## Caenorhabditis elegans daf-18 – Phosphatidylinositol 3,4,5-trisphosphate 3-phosphatase and dual-specificity protein phosphatase daf-18

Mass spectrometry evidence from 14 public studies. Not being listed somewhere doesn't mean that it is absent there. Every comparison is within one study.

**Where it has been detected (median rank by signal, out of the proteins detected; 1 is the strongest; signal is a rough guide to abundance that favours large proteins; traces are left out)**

- gravid adult; rank 680 of 3400 (1 study)
- embryo; rank 710 of 1900 (1 study)
- whole organism; rank 2300 of 4800 (4 studies, 2200 to 2500)
- whole animal; rank 3100 of 5500 (2 studies, 3000 to 3200)
- young adult; rank 3100 of 5400 (1 study)

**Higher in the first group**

- day 15 vs day 1 of adulthood, wild type [whole adult C. elegans worms]: 2× (n=4)
- adult day 12 vs adult day 2, both control RNAi [whole adult Caenorhabditis elegans worms fed E. coli HT115]: 1.7× (n=5)
- 200 µg/mL silica nanoparticles vs water mock control [whole 4-day-old adult Caenorhabditis elegans EG1285 unc-47p::GFP GABAergic reporter worms]: 1.6× (n=6)
- cisplatin (300 ug/ml, 6 h) vs untreated, in sek-1 mutants [1-day-old adult Caenorhabditis elegans sek-1 mutant worms]: 2.1× (n=4)

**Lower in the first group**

- added Sip1 vs no added chaperone [insoluble fraction of lysate from non-synchronized hsp-17 deletion Caenorhabditis elegans heated at 37 °C]: 2.5× (n=4)

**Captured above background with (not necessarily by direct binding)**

- GCN-1 pull-down vs N2 control [GFP-Trap pull-downs from Caenorhabditis elegans]: 2.1× (n=3)